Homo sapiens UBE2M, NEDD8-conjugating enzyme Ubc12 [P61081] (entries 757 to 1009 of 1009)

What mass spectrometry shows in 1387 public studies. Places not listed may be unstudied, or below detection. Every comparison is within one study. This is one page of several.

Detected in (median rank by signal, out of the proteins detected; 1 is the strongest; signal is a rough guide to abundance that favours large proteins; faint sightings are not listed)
- HaCaT cells (Homo sapiens with Human alphaherpesvirus 1) | no. 2400 of 5800 (1 study)
- NUGC cells | no. 1500 of 2200 (1 study)
- SU.86.86 cells | no. 2800 of 7900 (1 study)
- colon mucosa | no. 1900 of 3700 (4 studies, 1800 to 2300)
- ileum | no. 1900 of 3500 (1 study)
- HSMM-C3 cells | no. 2000 of 4100 (1 study)
- paraganglioma | no. 1900 of 3500 (1 study)
- trophectoderm stem cells | no. 1800 of 3000 (1 study)
- patient-derived tumoroids | no. 2600 of 6600 (1 study)
- acute myeloid leukemia cells | no. 2100 of 4300 (1 study)
- meninges | no. 1700 of 2800 (2 studies, 1500 to 2000)
- hepatocyte spheroids | no. 1800 of 3100 (1 study)
- kidney | no. 2300 of 4800 (2 studies, 2000 to 2500)
- HFF-1 cells (Homo sapiens with Monkeypox virus) | no. 1800 of 3000 (1 study)
- CD34+ bone marrow cells | no. 2100 of 4100 (1 study)
- SU-DIPGXIII cells | no. 1700 of 2600 (1 study)
- fibroblasts (Homo sapiens with Human betaherpesvirus 5) | no. 2700 of 6900 (1 study)
- kidney tubulointerstitium | no. 2700 of 6800 (1 study)
- occipital artery | no. 2100 of 4200 (1 study)
- retinal pigment epithelium | no. 2900 of 7100 (1 study)
- alveolar type 2 epithelial cells | no. 1700 of 2600 (1 study)
- hepatocytes | no. 2200 of 4100 (5 studies, 1500 to 3300)
- nasal mucosa | no. 2200 of 4000 (1 study)
- HLE-B3 cells | no. 2400 of 4600 (1 study)
- urothelial tumor cells | no. 2100 of 3700 (1 study)
- C-28/I2 cells | no. 2200 of 3800 (1 study)
- pleura | no. 2600 of 5500 (1 study)
- C3A cells | no. 2100 of 3400 (1 study)
- fibroblastic foci | no. 1800 of 2700 (1 study)
- OV231 cells | no. 3000 of 7200 (1 study)
- amniotic fluid cells | no. 1900 of 2700 (1 study)
- glioblastoma primary cells | no. 2000 of 3200 (1 study)
- HEK293T cells (Homo sapiens with Severe acute respiratory syndrome coronavirus 2) | no. 2600 of 5200 (1 study)
- temporal artery | no. 2400 of 4200 (1 study)
- QH cells | no. 2200 of 3500 (1 study)
- intestinal epithelial cell monolayers | no. 2700 of 5500 (1 study)
- HSC-6 cells | no. 2100 of 3200 (1 study)
- HepAD38 cells | no. 2500 of 4400 (1 study)
- proximal tubular epithelial cells | no. 3000 of 6400 (1 study)
- HCCLM3 cells | no. 2900 of 5800 (1 study)
- D283 Med cells | no. 3800 of 9600 (1 study)
- THP-1 macrophages (Homo sapiens with Vaccinia virus) | no. 3400 of 7200 (1 study)
- PEO1 cells | no. 3200 of 6300 (1 study)
- cultured breast cell line | no. 3500 of 6900 (1 study)
- SCC13 cells | no. 2800 of 4400 (1 study)
- intracellular in epithelial cells (Pseudomonas aeruginosa with Homo sapiens) | no. 2800 of 4200 (1 study)
- bile duct | no. 3000 of 4600 (1 study)
- KYSE-270 cells | no. 4100 of 8300 (1 study)
- RH36 cells | no. 2900 of 4300 (1 study)
- organotypic epidermis | no. 3800 of 6700 (1 study)
- ERα-CALUX cells | no. 3200 of 4700 (1 study)
- N/TERT-1 keratinocytes | no. 3800 of 6900 (1 study)

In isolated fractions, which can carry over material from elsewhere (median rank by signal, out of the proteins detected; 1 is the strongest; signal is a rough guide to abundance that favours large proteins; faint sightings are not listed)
- IMR-90 cells, insoluble fraction | no. 100 of 7300 (1 study)
- HEK293F cells, cytoplasm | no. 220 of 5700 (1 study)
- HEK293F cells, cytosol | no. 180 of 2900 (1 study)
- Expi293F cells, extracellular vesicles | no. 260 of 2900 (1 study)
- HEK293 cells, culture medium | no. 260 of 2500 (1 study)
- MDA-MB-231 cells, membranes | no. 340 of 4300 (1 study)
- MDA-MB-231 cells, nucleus | no. 360 of 4600 (1 study)
- iPSC-derived motor neurons, synaptosomes | no. 320 of 3300 (1 study)
- MDA-MB-231 cells, cytosol | no. 370 of 4200 (1 study)
- K562 cells, NP-40-soluble fraction | no. 450 of 5400 (1 study)
- SU-DHL-5 cells, chromatin | no. 420 of 3400 (1 study)
- engineered vascular tissue, ECM-enriched extract (guanidine) | no. 660 of 7800 (1 study)
- retina, extracellular vesicles | no. 280 of 1300 (1 study)
- LNCaP cells, extracellular vesicles | no. 490 of 3800 (1 study)
- vascular smooth muscle cells, extracellular vesicles | no. 530 of 3900 (1 study)
- HIPEC cells, extracellular vesicles (Homo sapiens with Human betaherpesvirus 5) | no. 430 of 2300 (1 study)
- HEK293 cells, cytosol | no. 530 of 3500 (1 study)
- IMR-90 cells, soluble fraction | no. 760 of 7100 (1 study)
- LoVo cells, culture medium | no. 420 of 2100 (1 study)
- engineered vascular tissue, soluble extract | no. 830 of 8100 (1 study)
- PC-3 cells, extracellular vesicles | no. 560 of 3600 (1 study)
- NBL-S cells, plasma membrane | no. 650 of 4800 (1 study)
- HCT116 cells, culture medium | no. 470 of 2400 (1 study)
- HIPEC cells, extracellular vesicles | no. 460 of 2200 (1 study)
- MEG-01 cells, secretome | no. 480 of 2300 (1 study)
- HEK293F cells, nucleus | no. 740 of 5100 (1 study)
- HT-29 cells, extracellular vesicles | no. 510 of 2300 (1 study)
- HT-29 cells, culture medium | no. 500 of 2200 (1 study)
- COLO 205 cells, culture medium | no. 510 of 2200 (1 study)
- SW480 cells, culture medium | no. 520 of 2200 (1 study)
- foreskin fibroblasts, cytoplasm | no. 860 of 5900 (1 study)
- LAPC-4 cells, extracellular vesicles | no. 850 of 5600 (1 study)
- 16HBE14o- cells, microvesicles | no. 700 of 3800 (1 study)
- AGS cells, extracellular vesicles (Homo sapiens with Helicobacter pylori) | no. 460 of 1600 (1 study)
- T128 cells, cell surface | no. 610 of 2800 (1 study)
- MDA-MB-231 cells, culture medium | no. 640 of 3000 (1 study)
- NB-EBC1 cells, plasma membrane | no. 840 of 5000 (1 study)
- HL-60 cells, nucleus | no. 520 of 1900 (1 study)
- NCI-H358 cells in decellularized lung scaffold, extracellular matrix extract (Homo sapiens with Rattus norvegicus) | no. 670 of 3000 (1 study)
- C-33 A cells, cytoplasm | no. 590 of 2300 (1 study)
- HEK293 cells, mitochondria | no. 1000 of 7000 (2 studies, 830 to 1200)
- fibroblasts, cytosol (Homo sapiens with Murine respirovirus) | no. 980 of 5900 (1 study)
- virions (Zaire ebolavirus with Homo sapiens) | no. 730 of 3300 (1 study)
- MDA-MB-231 cells, extracellular vesicles | no. 590 of 2100 (1 study)
- naive pluripotent stem cells, chromatin | no. 970 of 5600 (1 study)
- neuroblastoma xenograft, plasma membrane | no. 850 of 4300 (1 study)
- SH-SY5Y cells, plasma membrane | no. 880 of 4600 (1 study)
- lung cancer cell lines, culture medium | no. 840 of 4100 (1 study)
- MIA PaCa-2 cells, soluble fraction | no. 590 of 2000 (1 study)
- fibroblasts, cytosol | no. 1000 of 6100 (1 study)
- spinal cord, synaptoneurosomes | no. 1000 of 5500 (1 study)
- HEK293 cells, soluble fraction | no. 900 of 4300 (1 study)
- PANC-1 cells, culture medium | no. 740 of 2800 (1 study)
- cerebral cortex, synaptoneurosomes | no. 1000 of 5400 (1 study)
- NLF cells, plasma membrane | no. 950 of 4300 (1 study)
- HEK293 cells, exported nanoparticle-condensate complexes | no. 730 of 2500 (1 study)
- iPSC-derived astrocytes, extracellular vesicles | no. 870 of 3600 (1 study)
- Jurkat cells, extracellular vesicles | no. 950 of 4100 (2 studies, 920 to 980)
- BLaER1 cells, chromatin | no. 1000 of 4800 (1 study)
- KM12L4a cells, culture medium | no. 780 of 2700 (1 study)
- A549 cells, late endosomes (Homo sapiens with Influenza A virus) | no. 1300 of 7200 (1 study)
- SK-N-BE(2)-C cells, plasma membrane | no. 1100 of 4900 (1 study)
- A549 cells, early endosomes (Homo sapiens with Influenza A virus) | no. 1300 of 7400 (1 study)
- brain microvascular endothelial cells, extracellular vesicles | no. 840 of 2900 (1 study)
- pancreatic cancer cell lines, culture medium | no. 1000 of 4100 (1 study)
- NGP cells, plasma membrane | no. 1200 of 5500 (1 study)
- HEK293 cells, nucleoplasm | no. 1000 of 3700 (2 studies, 970 to 1100)
- HEK293T cells, microsomes | no. 1300 of 5600 (1 study)
- HEK293T cells, extracellular vesicles | no. 1100 of 4200 (1 study)
- iPSC-derived astrocytes, extracellular vesicles (Homo sapiens with JC polyomavirus) | no. 1100 of 3600 (1 study)
- 16HBE14o- cells, microvesicles (Homo sapiens with Mycobacteroides abscessus) | no. 1200 of 4500 (1 study)
- angular gyrus, sarkosyl-insoluble fraction | no. 1200 of 4000 (1 study)
- HBEC34-KT cells, culture medium | no. 1400 of 5000 (1 study)
- metastatic melanoma tissue, extracellular vesicles | no. 1700 of 6000 (1 study)
- iPSC-derived cardiac fibroblast matrix, decellularized extracellular matrix | no. 1700 of 5700 (1 study)

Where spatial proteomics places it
- cytosol | U2OS cells, Flp-In 293 cells, HEK293 cells, SGBS adipocytes, SGBS preadipocytes, THP-1 cells, iNeurons, iPSC-CMs, A549 cells
- cytoplasm | MRC-5 cells, fibroblasts

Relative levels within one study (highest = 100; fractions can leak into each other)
- haematopoietic and lymphoid cancer cell lines 100, prostate cancer cell lines 72, autonomic ganglia cancer cell lines 71, skin cancer cell lines 57, down to bone cancer cell lines 30
- HCC1937 cells 100, BT-549 cells 79, MDA-MB-231 cells 66, MDA-MB-468 cells 63, down to HCC1599 cells 42
- hepatic stellate cells 100, liver sinusoidal endothelial cells 95, Kupffer cells 77, hepatocytes 17
- HEL92.1.7 cells 100, MM6 cells 97, UT-7 cells 93, MV4-11 cells 93, down to SKM-1 cells 37
- A375 cells 100, SK-MEL-1 cells 78, G-361 cells 73, RPMI-7951 cells 63, down to SK-MEL-3 cells 40
- TT cells 100, COR-L24 cells 96, SU.86.86 cells 21, KYSE-270 cells 10
- HEK293T cells 100, SK-N-AS cells 93, CAL-33 cells 75, Jurkat cells 41
- HEK293T cells 100, HCT116 cells 86, RPE1 cells 74, U2OS cells 33
- HLE cells 100, PH5CH hepatocytes 97, HLF cells 92, Hep3B cells 91, down to HepG2 cells 37
- BLM cells 100, SK-MEL-147 cells 91, SK-MEL-2 cells 83, NCI-H1975 cells 77, down to Jurkat cells 37
- PANC-1 cells 100, HPAC cells 44, Panc 10.05 cells 39, MIA PaCa-2 cells 38, down to AsPC-1 cells 16
- PH5CH-LTm cells 100, HLE cells 87, PH5CH cells 83, PH5CM-LTb1 cells 80, down to HepG2 cells 32
- PANC-1 cells 100, PANC-1 and stellate cell co-culture 91, pancreatic stellate cells 43
- CaOV3 cells 100, A2780 cells 46, OVSAHO cells 43, KURAMOCHI cells 39, down to NIH:OVCAR-3 cells 28
- reticulocytes 100, red blood cells 85, bone marrow reticulocytes 36
- fractions of neural stem cells: cytosol 100, whole 97, nucleus 38
- MOLM-16 cells 100, NOMO-1 cells 60, K562 cells 44
- fractions of HEK293T cells: whole 100, microsomes 71, REEP5-positive ER membrane vesicles 39
- fractions of HEK293T cells: whole 100, microsomes 60, SEC61b-positive ER membrane vesicles 42

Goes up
- 22Rv1 prostate cancer cells vs benign RWPE-1 cells, both in MEM — human 22Rv1 prostate cancer cells vs human RWPE-1 benign prostate epithelial cells — 1.5× (n=3)
- actinomycin D + nutlin-3a vs untreated — human A549 lung carcinoma cells (lysate) — 1.6× (n=3)
- CHIR99021 vs untreated — concentrated conditioned medium of human bone marrow-derived multipotent stromal cells cultured in serum-free medium — 1.8× (n=4)
- triple-negative breast tumor vs matched adjacent non-tumor tissue — surgically resected breast tissue from patients with triple-negative breast cancer — 1.7× (n=9)
- SARS-CoV-2 infection (24 h) vs mock — human Calu-3 cells — 1.8× (n=3)
- day 70 vs day 0 of differentiation — human cerebral organoids derived from stem cells — 1.5× (n=4)
- day 120 vs day 0 of differentiation — human cerebral organoids derived from stem cells — 1.7× (n=4)
- cortical organoids (IDMA medium) vs undifferentiated iPSCs — 10-week cortical organoids differentiated from human induced pluripotent stem cells vs human induced pluripotent stem cells (UCLiOO017-A-1 line) — 1.8× (n=3)
- Plasmax vs EMEM culture medium — human CRL-1620 brain cancer cells — quantified only in Plasmax (n=3)
- NDUFS2 knockout vs wild type — human HEK293T cells — 1.6× (n=3)
- MG132 vs DMSO in cysteine-free medium — human HEK293T cells — 2× (n=4)
- HNF4A DNA-binding domain deletion vs wild type, at day 16 — immature hepatocytes (day 16 of differentiation) derived from human embryonic stem cells — 2.2× (n=4)
- 25 µM mitragynine (24 h) vs DMSO vehicle — human HT-29 colorectal adenocarcinoma cells — 1.7× (n=5)
- 5 uM alpha-amanitin (24 h) vs DMSO control — secretome (conditioned medium) of human Huh-7 cells — 1.7× (n=2)
- Inflachromene (5 days) vs untreated — proliferative early-passage human IMR90 lung fibroblasts — 1.7× (n=3)
- FAM134A/B/C, TEX264 and CCPG1 quintuple knockout vs wild type — day-12 induced neurons derived from human H9 embryonic stem cells — 1.5× (n=3)
- CCPG1 loss added to FAM134A/B/C and TEX264 quadruple knockout (quintuple vs quadruple knockout) — day-12 induced neurons derived from human H9 embryonic stem cells — 1.4× (n=3)
- day 7 of neuronal induction vs undifferentiated iPSCs — human iPSC-derived cells carrying doxycycline-inducible NGN2, cultured feeder-free — 1.7× (n=3)
- day 7 of neuronal differentiation vs undifferentiated iPSCs — human KOLF2.1J iPSCs differentiated into neurons in culture — 1.6× (n=5)
- day 10 of neuronal differentiation vs undifferentiated iPSCs — human KOLF2.1J iPSCs differentiated into neurons in culture — 1.9× (n=5)
- day 14 of neuronal differentiation vs undifferentiated iPSCs — human KOLF2.1J iPSCs differentiated into neurons in culture — 2.3× (n=5)
- day 21 of neuronal differentiation vs undifferentiated iPSCs — human KOLF2.1J iPSCs differentiated into neurons in culture — 1.8× (n=5)
- day 28 of neuronal differentiation vs undifferentiated iPSCs — human KOLF2.1J iPSCs differentiated into neurons in culture — 2× (n=5)
- day 4 of differentiation vs day 0 iPSCs — human Ff-I01 iPSCs differentiated into hepatocyte-like cells in 2D culture — 1.4× (n=2)
- chronic BRAF-inhibitor resistant vs parental, both DMSO-treated — human K029A melanoma cells — 1.6× (n=3)
- ATP6V1E1 knockdown vs non-targeting control — lysosomes isolated by Lyso-IP from human K562 CRISPRi cells (total lysosomal extract) — 1.3× (n=3)
- chromophobe renal cell carcinoma tumour vs adjacent healthy kidney tissue — adjacent non-tumour kidney tissue from patients with chromophobe renal cell carcinoma — 1.7× (n=10)
- hepatocellular carcinoma tumor vs adjacent non-tumor tissue — liver tissue from patients with hepatocellular carcinoma — 1.6× (n=124)
- hepatocellular carcinoma tumor vs matched adjacent non-tumor tissue — liver tissue of hepatocellular carcinoma patients — 1.6× (n=8)
- lymphocyte-rich hepatocellular carcinoma vs adjacent normal tissue — formalin-fixed paraffin-embedded liver tissue from patients with hepatocellular carcinoma — 1.6× (n=13)
- LNCaP prostate cancer cells vs benign RWPE-1 cells, both in MEM — human LNCaP prostate cancer cells vs human RWPE-1 benign prostate epithelial cells — 1.6× (n=3)
- large cell neuroendocrine carcinoma vs adenocarcinoma — early-stage non-small cell lung cancer tumours — 1.3× (n=10)
- M2a (M-CSF, then IL-4 and IL-13) vs M1 (GM-CSF, then LPS and IFN-γ) — primary human monocyte-derived macrophages differentiated in vitro from blood CD14+ monocytes — 2.4× (n=4)
- PC3 prostate cancer cells vs benign RWPE-1 cells, both in MEM — human PC3 prostate cancer cells vs human RWPE-1 benign prostate epithelial cells — 1.5× (n=3)
- 12 h after enzymatic dissociation vs undissociated monolayer — human induced pluripotent stem cell-derived retinal pigment epithelium monolayers — 1.3× (n=3)
- 48 h after enzymatic dissociation vs undissociated monolayer — human induced pluripotent stem cell-derived retinal pigment epithelium monolayers — 1.4× (n=3)
- periprosthetic joint infection vs non-infectious arthroplasty failure — sonicate fluid from arthroplasty components removed at revision surgery from people — 3.8× (n=24)
- 32 °C vs 37 °C in non-silencing control cells — human U-2 OS osteosarcoma cells — 1.5× (n=4)
- reconditioning with whole blood vs decellularized — tissue-engineered human veins — 1.4× (n=15)
- GRASP55 knockout vs wild type — secreted proteins in culture medium of human WI-26 fibroblasts — 1.5× (n=4)

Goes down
- ITM2B knockdown vs control — migrasomes purified from human 786-O renal carcinoma cells — 2.2× (n=3)
- bone marrow (immature) reticulocytes vs circulating reticulocytes — human bone marrow reticulocytes vs human circulating reticulocytes isolated from peripheral blood — 2.9× (n=4)
- STM METTL3 inhibitor vs DMSO — cultured human cells — 1.3× (n=4)
- 60 days of differentiation vs undifferentiated stem cells — human neocortex-derived neuroepithelial stem cell cultures — 1.6× (n=3)
- E326K GCase overexpression vs empty vector — human Flp-In T-REx HEK293 cells inducibly expressing V5-FLAG-tagged GCase or empty vector — 1.3× (n=2)
- ATPAF1, ATPAF2 and FMC1 triple knockout vs wild type — mitoplasts from human HEK293 cells — 2× (n=2)
- chronic heat stress 39 °C for 4 days vs 37 °C, wild type — human HEK293T cells — 1.6× (n=3)
- cPDS vs untreated — human HEK293T cells — 1.6× (n=5)
- day 12 of HC3X differentiation vs day 0 undifferentiated — human induced pluripotent stem cells undergoing hepatogenic differentiation — 1.5× (n=4)
- MG132 (from 2 h after infection) vs no MG132, in vaccinia virus infection at 12 h — human HFFF-TERT fibroblasts — 1.4× (n=3)
- MERS-CoV infection (24 h) vs mock — human Huh7 hepatoma cells — 1.4× (n=3)
- aneurysm tissue without thrombus vs control aorta — infrarenal abdominal aorta tissue from human adults — 1.7× (n=5)
- day 5 vs day 3 of doxycycline-induced NGN3 differentiation — human NGN3-inducible iPSC-derived neurons (NGN3m line) differentiated in culture — 1.8× (n=3)
- day 11 of differentiation vs day 0 iPSCs — human Ff-I01 iPSCs differentiated into hepatocyte-like cells in 2D culture — 1.6× (n=3)
- day 13 of differentiation vs day 0 iPSCs — human Ff-I01 iPSCs differentiated into hepatocyte-like cells in 2D culture — 2.1× (n=3)
- day 17 of differentiation vs day 0 iPSCs — human Ff-I01 iPSCs differentiated into hepatocyte-like cells in 2D culture — 4.1× (n=2)
- day 21 of differentiation vs day 0 iPSCs — human Ff-I01 iPSCs differentiated into hepatocyte-like cells in 2D culture — 2.2× (n=3)
- 500 nM brequinar (7 days) vs DMSO — human PaTu-8902 pancreatic cancer cells — 1.3× (n=3)
- doxycycline-induced EWSR1-FLI1 knockdown vs untreated — human POE Ewing sarcoma cells with doxycycline-inducible EWSR1-FLI1 shRNA — 1.5× (n=3)
- day 8 vs day 0 of neuronal induction, 2D culture — human ReNcell neural stem cells differentiated into neurons — 1.4× (n=2)
- day 8 vs day 0 of neuronal induction, 3D culture — human ReNcell neural stem cells differentiated into neurons — 1.5× (n=2)
- day 18 vs day 0 of neuronal induction, 3D culture — human ReNcell neural stem cells differentiated into neurons — 1.6× (n=2)
- abrocitinib 4 weeks vs before treatment, lesional skin — skin tape strips from adults with moderate-to-severe atopic dermatitis, abrocitinib arm — 1.7× (n=11)
- SW620 vs SW480 cells — human SW620 colorectal adenocarcinoma cells vs human SW480 colorectal adenocarcinoma cells — 1.6× (n=3)
- hypospermatogenesis vs obstructive azoospermia with normal spermatogenesis — formalin-fixed paraffin-embedded testis biopsies from men with azoospermia — 1.7× (n=9)
- Sertoli cell only syndrome vs obstructive azoospermia with normal spermatogenesis — formalin-fixed paraffin-embedded testis biopsies from men with azoospermia — 2.1× (n=9)

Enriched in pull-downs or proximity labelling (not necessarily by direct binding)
- FLAG-AK2 pull-down vs empty vector pull-down, both SDA crosslinked in cells — anti-FLAG pull-downs from human 293 cells transfected with FLAG-AK2 vs anti-FLAG pull-downs from human 293 cells transfected with empty vector — 2.7× (n=3)
- BioID2-CRBN pull-down vs control — streptavidin pull-downs of biotinylated proteins from cultured human epithelial cells expressing BioID2 constructs — 3.9× (n=5)
- BirA*-FLAG-HDLBP induced (doxycycline) vs uninduced, both with biotin — streptavidin pull-downs of biotinylated proteins from human HEK293 Flp-In T-REx cells carrying BirA*-FLAG-HDLBP — quantified only in HDLBP BioID (n=2)
- NEDD8 bait vs empty beads — affinity enrichments from human HEK293 cell extracts — 5500× (n=3)
- pS65-NEDD8 bait vs empty beads — affinity enrichments from human HEK293 cell extracts — 5600× (n=3)
- non-hydrolyzable pS65-NEDD8 bait vs empty beads — affinity enrichments from human HEK293 cell extracts — 5100× (n=3)
- pS65-ubiquitin bait vs empty beads — affinity enrichments from human HEK293 cell extracts — 47× (n=3)
- RAB5C-SAMM50 split-TurboID vs SAMM50 C-terminal half alone, both with Twinkle K319E expression — streptavidin pull-downs of biotinylated proteins from human HEK293 cells expressing split-TurboID constructs — quantified only in RAB5C-SAMM50 split (n=4)
- FAM134C homodimer pull-down vs Venus fragments alone — anti-GFP pull-downs from human HEK293T cells transiently expressing split-Venus fragments — 2.1× (n=3)
- SFB-FAM134B pull-down vs SFB-empty pull-down, both with non-targeting siRNA — pull-downs of SFB-tagged proteins from human HEK293T cells — quantified only in FAM134B NT (n=3)
- His-VHHp62 pull-down vs beads without VHHp62 — anti-His magnetic bead pull-downs from lysates of human Huh7 cells — quantified only in WT VHHp62 (n=3)
- MYB ChIP vs IgG ChIP, both DMSO-treated — ChIP pull-downs of crosslinked chromatin from human Jurkat cells — 2× (n=4)

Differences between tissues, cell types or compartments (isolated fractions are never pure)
- embryonal carcinoma cells vs foreskin fibroblasts — Homo sapiens — 1.8× higher (n=3)
- primary adipocytes vs stromal vascular fraction — Homo sapiens — 1.6× higher (n=7)
- nucleus vs cytosol, resting cells — Homo sapiens CD4+ T cells — 2.9× lower (n=3)
- membrane/organelle fraction vs cytosol, resting cells — Homo sapiens CD4+ T cells — 2.5× lower (n=3)
- isolated cerebral vessels vs bulk cortical tissue — cortical brain tissue of healthy adult humans — 9.1× lower (n=4)
- nucleus vs cytoplasm in mock-infected cells — Homo sapiens cultured cells — 14× lower (n=4)
- embryonic stem cells vs foreskin fibroblasts — Homo sapiens — 1.8× higher (n=3)
- red HAVOC partition vs bulk section — FFPE IDH-wild-type glioblastoma tissue sections — 1.7× lower (n=3)
- HCT116 vs HCT15 cells, both with BSA vehicle — Homo sapiens — 1.6× higher (n=6)
- nuclear fraction vs cytoplasmic fraction — Homo sapiens HEK293F cells — 3× lower (n=4)
- microsomes vs cell lysate — human HEK293T cells expressing cleavable epitope-tagged REEP5 — 1.5× lower (n=3)
- microsomes vs cell lysate — human HEK293T cells expressing cleavable epitope-tagged SEC61b — 1.6× lower (n=3)
- hepatic stellate cells vs hepatocytes — Homo sapiens — 6.2× higher (n=3)
- HepG2 cells vs PH5CH hepatocytes — Homo sapiens — 2.5× lower (n=3)
- HT-29 cells vs iPSCs — Homo sapiens — 1.7× higher (n=3)
- hiPS cells vs HEK293 cells, both carrying inducible KRAB-dCas9 — Homo sapiens — 2× lower (n=3)
- KURAMOCHI vs CAOV3 cells — Homo sapiens — 2.5× lower (n=6)
- liver sinusoidal endothelial cells vs hepatocytes — Homo sapiens — 5.8× higher (n=3)
- nucleus vs whole cell input — human neural stem cells — 2.3× lower (n=4)
- nucleus vs cytosol — human neural stem cells — 2.6× lower (n=4)
- PC3 vs 22RV1 cells, both vehicle controls in full medium — Homo sapiens — 1.8× lower (n=2)
- RKO cells vs iPSCs — Homo sapiens — 1.7× higher (n=3)
- SCC-25 cells vs HSC-6 cells — Homo sapiens — 1.6× higher (n=3)
- small extracellular vesicles vs cell lysate — human SW620 colorectal cancer cells — 2.5× lower (n=3)

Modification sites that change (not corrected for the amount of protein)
- K72 ubiquitination (GlyGly on lysine) (P61081): treated vs untreated — human cultured cells used for NOD2 signaling experiments, enriched for ubiquitin remnant peptides — 6.9× lower (n=4)
- K8 acetylation (P61081): KANSL2 knockout vs wild type — human JJN3 multiple myeloma cells — 1.5× higher (n=4)
- S23 phosphorylation (P61081): vvDD-IL2 vaccinia virus infection vs mock — human PANC-1 pancreatic carcinoma cells — 2.3× lower (n=4)